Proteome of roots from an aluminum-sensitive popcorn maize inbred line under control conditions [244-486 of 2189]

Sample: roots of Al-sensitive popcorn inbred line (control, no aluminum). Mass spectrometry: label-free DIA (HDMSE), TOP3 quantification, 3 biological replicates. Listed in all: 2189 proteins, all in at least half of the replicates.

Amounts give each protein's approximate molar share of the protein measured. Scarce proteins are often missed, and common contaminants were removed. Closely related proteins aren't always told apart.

| Rank | Gene | Name | Amount (%) |
| --- | --- | --- | --- |
| 244 | LOC100284805 | 10-deacetylbaccatin III 10-O-acetyltransferase | 0.094 |
| 245 | ZEAMMB73_Zm00001d009594 | Aspartic proteinase A1 | 0.094 |
| 246 | LOC100384473 | Heat shock protein 90-2 | 0.094 |
| 247 | LOC100193477 | T-complex protein 1 subunit zeta | 0.094 |
| 248 | LOC100501088 | Lipase-like | 0.094 |
| 249 | ZEAMMB73_Zm00001d028102 | Outer mitochondrial membrane protein porin | 0.094 |
| 250 | LOC100216593 | Eukaryotic translation initiation factor 3 subunit B | 0.094 |
| 251 | ZEAMMB73_Zm00001d025240 | 2-oxoglutarate dehydrogenase E1 component | 0.093 |
| 252 | ZEAMMB73_Zm00001d007383 | Alpha-mannosidase | 0.093 |
| 253 | LOC100282948 | ATP-citrate synthase | 0.093 |
| 254 | ZEAMMB73_Zm00001d009212 | Dihydrolipoyl dehydrogenase | 0.093 |
| 255 | ZEAMMB73_Zm00001d007446 | 14-3-3-like protein | 0.093 |
| 256 | LOC103643996 | Aluminum induced protein with YGL and LRDR motifs | 0.093 |
| 257 | LOC100282706 | Proteasome subunit alpha type | 0.092 |
| 258 | OPR4 | 12-oxo-phytodienoic acid reductase | 0.092 |
| 259 | LOC100282124 | Peroxidase | 0.092 |
| 260 | atp4 | ATPase subunit 4 | 0.092 |
| 261 | PAL1 | Phenylalanine/tyrosine ammonia-lyase | 0.092 |
| 262 | LOC542617 | 40S ribosomal protein S27 | 0.091 |
| 263 | MMT1 | Methionine S-methyltransferase | 0.091 |
| 264 | LOC100283974 | 40S ribosomal protein S2 | 0.091 |
| 265 | rps6-2 | 40S ribosomal protein S6 | 0.09 |
| 266 | LOC100280237 | Ribonuclease | 0.09 |
| 267 | LOC100381466 | Putative elongation factor 1-gamma 2 | 0.09 |
| 268 | ZEAMMB73_Zm00001d003974 | Phosphoenolpyruvate carboxylase family protein | 0.09 |
| 269 | LOC100194018 | USP family protein | 0.09 |
| 270 | ZEAMMB73_Zm00001d046184 | Peroxidase | 0.089 |
| 271 | LOC100272772 | Monodehydroascorbate reductase 5 mitochondrial | 0.089 |
| 272 | HSP70 | Heat shock 70 kDa protein | 0.088 |
| 273 | LOC100384793 | Alanine aminotransferase9 | 0.088 |
| 274 | LOC100273082 | 40S ribosomal protein SA | 0.088 |
| 275 | ZEAMMB73_Zm00001d045122 | Plasma membrane ATPase | 0.088 |
| 276 | PLD1 | Phospholipase D alpha 1 | 0.087 |
| 277 | LOC542417 | Tubulin beta chain | 0.087 |
| 278 | ZEAMMB73_Zm00001d007234 | Ascorbate peroxidase2 | 0.087 |
| 279 | ZEAMMB73_Zm00001d051211 | Proteasome endopeptidase complex | 0.087 |
| 280 | ZEAMMB73_Zm00001d042088 | Uridine 5'-monophosphate synthase | 0.087 |
| 281 | ZEAMMB73_Zm00001d019467 | Spermidine synthase 2 | 0.087 |
| 282 | A0A1D6PHH8 | Peptidase beta subunit | 0.087 |
| 283 | ZEAMMB73_Zm00001d019563 | Aquaporin PIP2-1 | 0.086 |
| 284 | LOC100282446 | Elongation factor 1-gamma 3 | 0.086 |
| 285 | TUBB7 | Tubulin beta-7 chain | 0.086 |
| 286 | ZEAMMB73_Zm00001d053453 | Phosphoenolpyruvate carboxylase isoform 1 | 0.086 |
| 287 | LOC100286087 | Isoamyl acetate-hydrolyzing esterase | 0.086 |
| 288 | ZEAMMB73_Zm00001d044614 | Clathrin heavy chain | 0.085 |
| 289 | LOC103647533 | Heat shock protein 90-2 | 0.085 |
| 290 | ZEAMMB73_Zm00001d024952 | Aconitate hydratase | 0.085 |
| 291 | LOC100282332 | Vacuolar protein sorting 26 | 0.085 |
| 292 | ZEAMMB73_Zm00001d021615 | Cathepsin B-like cysteine proteinase 3 | 0.085 |
| 293 | LOC100283015 | Methylthioribose kinase | 0.085 |
| 294 | ZEAMMB73_Zm00001d027490 | Plasma membrane ATPase | 0.084 |
| 295 | LOC100279871 | Fumarate hydratase 1 mitochondrial | 0.084 |
| 296 | LOC100216623 | ADP-ribosylation factor A1B | 0.084 |
| 297 | ZEAMMB73_Zm00001d036031 | Serine/threonine-protein phosphatase 2A 65 kDa regulatory subunit A beta isoform | 0.084 |
| 298 | LOC100273118 | 40S ribosomal protein S3a | 0.084 |
| 299 | LOC100285201 | Transaminase/ transferase, transferring nitrogenous groups | 0.084 |
| 300 | LOC100274292 | Hydroxyproline-rich glycoprotein family protein | 0.084 |
| 301 | atp8 | ATPase subunit 8 | 0.084 |
| 302 | TIP2-3 | Aquaporin TIP2-3 | 0.083 |
| 303 | LOC100283475 | Peptidyl-prolyl cis-trans isomerase | 0.083 |
| 304 | ZEAMMB73_Zm00001d035646 | Protein kinase | 0.083 |
| 305 | LOC100282431 | Peroxidase | 0.083 |
| 306 | LOC103633334 | ARM repeat superfamily protein | 0.083 |
| 307 | ZEAMMB73_Zm00001d044665 | V-type proton ATPase subunit C | 0.083 |
| 308 | ZEAMMB73_Zm00001d049187 | 6-phosphogluconate dehydrogenase, decarboxylating | 0.082 |
| 309 | ZEAMMB73_Zm00001d017258 | Succinate-CoA ligase subunit beta | 0.082 |
| 310 | ZEAMMB73_Zm00001d016373 | Aminopeptidase M1 | 0.082 |
| 311 | ZEAMMB73_Zm00001d037521 | Acyl-coenzyme A oxidase 4 peroxisomal | 0.082 |
| 312 | ZEAMMB73_Zm00001d020669 | Formate tetrahyrofolate ligase | 0.082 |
| 313 | LOC103650892 | 60S ribosomal protein L5-1 homolog a | 0.082 |
| 314 | LOC100274274 | Cytochrome P450 98A3 | 0.081 |
| 315 | ZEAMMB73_Zm00001d015383 | Glyceraldehyde-3-phosphate dehydrogenase | 0.081 |
| 316 | nad7 | NADH dehydrogenase subunit 7 | 0.081 |
| 317 | LOC542352 | Pathogenesis related protein4 | 0.081 |
| 318 | LOC100279462 | Calcium-dependent lipid-binding (CaLB domain) family protein | 0.081 |
| 319 | LOC100274559 | 26S protease regulatory subunit 6A homolog A | 0.081 |
| 320 | LOC100282324 | S-adenosylmethionine synthase | 0.081 |
| 321 | ZEAMMB73_Zm00001d007422 | Aminopeptidase P1 | 0.081 |
| 322 | LOC541661 | Calmodulin | 0.08 |
| 323 | GST3 | Glutathione S-transferase 3 | 0.08 |
| 324 | LOC100283444 | Aspartate--tRNA ligase 2 cytoplasmic | 0.08 |
| 325 | ZEAMMB73_Zm00001d036541 | Insect resistance2 | 0.08 |
| 326 | LOC100282885 | Elongation factor 1-beta | 0.08 |
| 327 | LOC542734 | Glutathione transferase5 | 0.079 |
| 328 | LOC100284590 | Patellin-1 | 0.079 |
| 329 | LOC100191154 | Proteasome subunit alpha type | 0.079 |
| 330 | ZEAMMB73_Zm00001d027896 | Proteasome subunit alpha type | 0.079 |
| 331 | ZEAMMB73_Zm00001d009182 | Enoyl-CoA hydratase1 | 0.079 |
| 332 | LOC100284862 | Putative elongation factor 1-gamma 2 | 0.078 |
| 333 | ZEAMMB73_Zm00001d006760 | Eukaryotic translation initiation factor 5A | 0.078 |
| 334 | LOC100216577 | Coatomer subunit beta' | 0.078 |
| 335 | LOC100273479 | Peroxidase | 0.078 |
| 336 | ZEAMMB73_Zm00001d043628 | Ketol-acid reductoisomerase chloroplastic | 0.078 |
| 337 | ZEAMMB73_Zm00001d022513 | Elongation factor 1-beta | 0.077 |
| 338 | ZEAMMB73_Zm00001d037448 | 60S ribosomal protein L11 | 0.077 |
| 339 | LOC100274472 | Glutamate-oxaloacetate transaminase5 | 0.077 |
| 340 | LOC100285108 | Endoplasmin-like protein | 0.077 |
| 341 | LOC100191222 | Triosephosphate isomerase | 0.077 |
| 342 | LOC100275174 | Citrate synthase | 0.077 |
| 343 | ZEAMMB73_Zm00001d015956 | NAD(P)-binding Rossmann-fold superfamily protein | 0.077 |
| 344 | PFP-ALPHA | Pyrophosphate--fructose 6-phosphate 1-phosphotransferase subunit alpha | 0.077 |
| 345 | LOC100286357 | 60S ribosomal protein L27a-3 | 0.077 |
| 346 | lox4 | Lipoxygenase | 0.077 |
| 347 | LOC100285211 | Putative UDP-arabinopyranose mutase 5 | 0.077 |
| 348 | ZEAMMB73_Zm00001d032370 | Co-chaperone protein SBA1 | 0.077 |
| 349 | aos2 | Cytochrome P450 CYP74A19 | 0.076 |
| 350 | LOC100283329 | Succinate--CoA ligase | 0.076 |
| 351 | LOC100191463 | UTP--glucose-1-phosphate uridylyltransferase | 0.076 |
| 352 | ZEAMMB73_Zm00001d008619 | Triose phosphate isomerase3 | 0.076 |
| 353 | P93805 | Phosphoglucomutase, cytoplasmic 2 | 0.075 |
| 354 | LOC100381846 | Glutamate--cysteine ligase | 0.075 |
| 355 | SIR | Sulfite reductase [ferredoxin], chloroplastic | 0.075 |
| 356 | ZEAMMB73_Zm00001d006179 | RHOMBOID-like protein | 0.075 |
| 357 | LOC100857032 | Cold shock protein 2 | 0.075 |
| 358 | SAG | Senescence associated protein | 0.075 |
| 359 | LOC100282190 | Pyrophosphate--fructose 6-phosphate 1-phosphotransferase subunit beta | 0.074 |
| 360 | LOC100272868 | Putative cinnamyl alcohol dehydrogenase 6 | 0.074 |
| 361 | ZEAMMB73_Zm00001d045315 | Proteasome subunit beta | 0.074 |
| 362 | ZEAMMB73_Zm00001d044339 | Aldehyde dehydrogenase3 | 0.074 |
| 363 | ZEAMMB73_Zm00001d031346 | Dirigent protein | 0.074 |
| 364 | LOC100191848 | Ras-related protein RABD2c | 0.073 |
| 365 | ZEAMMB73_Zm00001d014957 | Translationally-controlled tumor protein-like protein | 0.073 |
| 366 | LOC103630633 | ATP-dependent 6-phosphofructokinase | 0.073 |
| 367 | LOC100276245 | Peroxidase | 0.073 |
| 368 | ZEAMMB73_Zm00001d018632 | Pyridoxal 5'-phosphate synthase-like subunit PDX1.2 | 0.073 |
| 369 | ZEAMMB73_Zm00001d012978 | 40S ribosomal protein S23-2 | 0.073 |
| 370 | LOC103636651 | Trehalose-6-phosphate synthase15 | 0.072 |
| 371 | adh1F | Cystathionine beta synthase domain protein1 | 0.072 |
| 372 | LOC100501719 | Dihydrolipoyl dehydrogenase | 0.072 |
| 373 | LOC100272932 | Germin-like protein | 0.072 |
| 374 | ZEAMMB73_Zm00001d045606 | Acyl-coenzyme A oxidase | 0.072 |
| 375 | ZEAMMB73_Zm00001d043098 | Cytochrome b5 reductase | 0.072 |
| 376 | LOC103629163 | Putative acetylornithine/succinylornithine aminotransferase family protein | 0.071 |
| 377 | LOC100272855 | T-complex protein 1 subunit eta | 0.071 |
| 378 | ZEAMMB73_Zm00001d001966 | 26S proteasome non-ATPase regulatory subunit 7 homolog A | 0.071 |
| 379 | ZEAMMB73_Zm00001d022505 | Superoxide dismutase | 0.071 |
| 380 | LOC100192102 | GDP-mannose 35-epimerase | 0.07 |
| 381 | ZEAMMB73_Zm00001d040509 | Tubulin beta chain | 0.07 |
| 382 | LOC100382582 | Histone H1 | 0.07 |
| 383 | ZEAMMB73_Zm00001d017522 | Tripeptidyl-peptidase 2 | 0.07 |
| 384 | CCP1 | Cysteine proteinase 1 | 0.07 |
| 385 | LOC100382844 | Gamma carbonic anhydrase 2 mitochondrial | 0.069 |
| 386 | ZEAMMB73_Zm00001d023741 | Alanine--tRNA ligase | 0.069 |
| 387 | ZEAMMB73_Zm00001d049597 | External alternative NAD(P)H-ubiquinone oxidoreductase B4 mitochondrial | 0.069 |
| 388 | LOC100282318 | NADPH:quinone oxidoreductase | 0.069 |
| 389 | CAD2 | Cinnamyl alcohol dehydrogenase | 0.069 |
| 390 | ZEAMMB73_Zm00001d049826 | Nuclear transport factor1 | 0.068 |
| 391 | LOC100217298 | Aldose 1-epimerase | 0.068 |
| 392 | LOC100216722 | Cysteine synthase | 0.068 |
| 393 | CCOAOMT1 | Caffeoyl-CoA O-methyltransferase 1 | 0.068 |
| 394 | ACT1 | Actin-1 | 0.068 |
| 395 | LOC100282351 | 60S ribosomal protein L12 | 0.068 |
| 396 | ZEAMMB73_Zm00001d013019 | Mitochondrial Rho GTPase | 0.068 |
| 397 | ZEAMMB73_Zm00001d037489 | 60S ribosomal protein L23a-1 | 0.068 |
| 398 | ZEAMMB73_Zm00001d040334 | 26S proteasome non-ATPase regulatory subunit 14-like protein | 0.067 |
| 399 | LOC100283310 | 60S ribosomal protein L11 | 0.067 |
| 400 | LOC100283841 | Obg-like ATPase 1 | 0.067 |
| 401 | LOC100194044 | 40S ribosomal protein S20 | 0.067 |
| 402 | ZEAMMB73_Zm00001d029558 | Pathogenesis-related protein 1 | 0.067 |
| 403 | LOC542364 | Alcohol dehydrogenase 2 | 0.067 |
| 404 | LOC100283417 | Peptidylprolyl isomerase | 0.067 |
| 405 | LOC100282567 | Eukaryotic translation initiation factor 6 | 0.067 |
| 406 | LOC100275940 | Nucleic acid-binding OB-fold-like protein | 0.067 |
| 407 | LOC100284697 | Eukaryotic initiation factor 4A | 0.067 |
| 408 | ZEAMMB73_Zm00001d048707 | Glycosyltransferase | 0.067 |
| 409 | LOC100280083 | V-type proton ATPase subunit | 0.067 |
| 410 | ZEAMMB73_Zm00001d014820 | GDSL esterase/lipase | 0.066 |
| 411 | PIP2-4 | Aquaporin PIP2-4 | 0.066 |
| 412 | ZEAMMB73_Zm00001d045042 | Sucrose synthase | 0.065 |
| 413 | LOC100283469 | 3-hydroxyisobutyryl-CoA hydrolase 1 | 0.065 |
| 414 | PCNA | Proliferating cell nuclear antigen | 0.065 |
| 415 | ZEAMMB73_Zm00001d028735 | Isopropylmalate dehydrogenase1 | 0.065 |
| 416 | ZEAMMB73_Zm00001d028194 | Putative mitochondrial-processing peptidase subunit beta mitochondrial | 0.065 |
| 417 | LOC100192017 | D-amino-acid transaminase chloroplastic | 0.064 |
| 418 | LOC100191966 | Soluble epoxide hydrolase | 0.064 |
| 419 | LOC100282837 | ATP synthase delta chain | 0.064 |
| 420 | TCTP | Translationally-controlled tumor protein homolog | 0.064 |
| 421 | ZEAMMB73_Zm00001d014945 | L-lactate dehydrogenase | 0.064 |
| 422 | ZEAMMB73_Zm00001d052056 | T-complex protein 1 subunit alpha | 0.064 |
| 423 | ZEAMMB73_Zm00001d049552 | 60S ribosomal protein L34-3 | 0.063 |
| 424 | ZEAMMB73_Zm00001d015992 | Uncharacterized protein | 0.063 |
| 425 | LOC100279573 | Citrate synthase | 0.063 |
| 426 | LOC100193890 | Alpha-L-arabinofuranosidase 1 | 0.063 |
| 427 | ZEAMMB73_Zm00001d047638 | Calcium-dependent phosphotriesterase superfamily protein | 0.063 |
| 428 | ZEAMMB73_Zm00001d006036 | Heat shock 70 kDa protein 9 mitochondrial | 0.063 |
| 429 | LOC100502020 | Fructose-bisphosphate aldolase | 0.062 |
| 430 | LOC100273396 | Actin-7 | 0.062 |
| 431 | ZEAMMB73_Zm00001d052003 | 40S ribosomal protein S30 | 0.062 |
| 432 | LOC100193263 | 40S ribosomal protein S26 | 0.062 |
| 433 | ZEAMMB73_Zm00001d039777 | Cell number regulator 8 | 0.062 |
| 434 | ZEAMMB73_Zm00001d018629 | Dirigent protein | 0.062 |
| 435 | LOC100192778 | 60S ribosomal protein L22-2 | 0.062 |
| 436 | LOC100191947 | Proteasome subunit alpha type | 0.062 |
| 437 | LOC100216609 | Succinate--CoA ligase | 0.062 |
| 438 | ZEAMMB73_Zm00001d033734 | Coatomer subunit alpha-1 | 0.062 |
| 439 | ZEAMMB73_Zm00001d008739 | 2-hydroxyacyl-CoA lyase | 0.062 |
| 440 | PURA | Adenylosuccinate synthetase, chloroplastic | 0.061 |
| 441 | LOC107548102 | Peroxidase | 0.061 |
| 442 | ZEAMMB73_Zm00001d033775 | Putative phosphoribosylformylglycinamidine synthase chloroplastic/mitochondrial | 0.061 |
| 443 | LOC103632841 | Mitochondrial phosphate carrier protein 2 mitochondrial | 0.061 |
| 444 | YPTM2 | GTP-binding protein YPTM2 | 0.061 |
| 445 | LOC100282671 | T-complex protein 1 subunit epsilon | 0.061 |
| 446 | LOC542510 | Phosphotransferase | 0.061 |
| 447 | ZEAMMB73_Zm00001d042367 | Selenium-binding protein 3 | 0.061 |
| 448 | LOC100282529 | Dirigent protein | 0.06 |
| 449 | ZEAMMB73_Zm00001d002339 | 40S ribosomal protein S11 | 0.06 |
| 450 | LOC100381602 | Nucleoside diphosphate kinase | 0.06 |
| 451 | MPAO1 | Polyamine oxidase 1 | 0.06 |
| 452 | LOC103654920 | 26S proteasome non-ATPase regulatory subunit 2 homolog | 0.059 |
| 453 | ZEAMMB73_Zm00001d003006 | Aquaporin PIP2-5 | 0.059 |
| 454 | LOC109943525 | Phenylalanine ammonia-lyase | 0.059 |
| 455 | ZEAMMB73_Zm00001d012495 | GDSL esterase/lipase | 0.059 |
| 456 | ZEAMMB73_Zm00001d018966 | Acidic endochitinase | 0.059 |
| 457 | LOC542713 | Ferredoxin--NADP reductase, chloroplastic | 0.059 |
| 458 | LOC103638381 | Formate dehydrogenase, mitochondrial | 0.059 |
| 459 | LOC100283424 | Putative carboxylesterase 2 | 0.059 |
| 460 | ZEAMMB73_Zm00001d009488 | ATP synthase subunit beta | 0.059 |
| 461 | ZEAMMB73_Zm00001d030694 | Thaumatin-like protein | 0.058 |
| 462 | ZEAMMB73_Zm00001d016508 | Actin-7 | 0.058 |
| 463 | P49237 | Glucan endo-1,3-beta-glucosidase, acidic isoform | 0.058 |
| 464 | ZEAMMB73_Zm00001d036328 | 2-oxoglutarate dehydrogenase E1 component | 0.058 |
| 465 | LOC100192485 | Fumarylacetoacetase | 0.058 |
| 466 | ZEAMMB73_Zm00001d043309 | Glycosyl hydrolase family protein | 0.058 |
| 467 | KSL4 | Dolabradiene synthase KSL4, chloroplastic | 0.058 |
| 468 | ZEAMMB73_Zm00001d010529 | Putative mediator of RNA polymerase II transcription subunit 37c | 0.058 |
| 469 | ZEAMMB73_Zm00001d016091 | UDP-glycosyltransferase 73D1 | 0.058 |
| 470 | ZEAMMB73_Zm00001d039043 | Aspartic proteinase A1 | 0.058 |
| 471 | ZEAMMB73_Zm00001d034790 | 40S ribosomal protein S4 | 0.058 |
| 472 | LOC100382449 | Aldehyde dehydrogenase | 0.058 |
| 473 | LOC100502333 | Putative acyl-CoA dehydrogenase IBR3 | 0.058 |
| 474 | ZEAMMB73_Zm00001d028183 | T-complex protein 1 subunit gamma | 0.057 |
| 475 | ZEAMMB73_Zm00001d037603 | 60S ribosomal protein L18-3 | 0.057 |
| 476 | LOC542725 | Glycine-rich RNA-binding protein 2 | 0.057 |
| 477 | LOC541781 | Acetyltransferase component of pyruvate dehydrogenase complex | 0.057 |
| 478 | LOC100284027 | Carnitine racemase/ catalytic | 0.057 |
| 479 | LOC100191453 | NADH dehydrogenase [ubiquinone] iron-sulfur protein 1 mitochondrial | 0.057 |
| 480 | ZEAMMB73_Zm00001d026505 | MATH domain-containing protein | 0.057 |
| 481 | LOC100285374 | Heat shock 70 kDa protein | 0.057 |
| 482 | cox2 | Cytochrome c oxidase subunit 2 | 0.057 |
| 483 | LOC100279566 | Subtilisin-like protease SBT1.4 | 0.057 |
| 484 | ZEAMMB73_Zm00001d034856 | Elongation factor Tu | 0.057 |
| 485 | ZEAMMB73_Zm00001d036608 | Glycosyl hydrolase family 31 protein | 0.056 |
| 486 | GLN5 | Glutamine synthetase root isozyme 4 | 0.056 |